Title: TFG, Trafficking from ER to golgi regulator in Equus caballus

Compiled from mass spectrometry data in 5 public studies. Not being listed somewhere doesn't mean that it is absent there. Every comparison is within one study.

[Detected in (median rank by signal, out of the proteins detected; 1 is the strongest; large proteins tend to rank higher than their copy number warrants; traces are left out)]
  myofibroblasts — no. 710 of 3200 (1 study)
  deep digital flexor tendon — no. 900 of 3900 (1 study)
  superficial digital flexor tendon — no. 970 of 4600 (1 study)
  common digital extensor tendon — no. 940 of 3800 (1 study)
  articular cartilage — no. 850 of 3000 (1 study)
  right ventricle — no. 1100 of 4600 (1 study)
  left atrium — no. 1100 of 3800 (2 studies, 1000 to 1100)
  right atrium — no. 1100 of 3900 (2 studies, 1100 to 1200)
  left ventricle — no. 1100 of 3600 (2 studies, 1000 to 1200)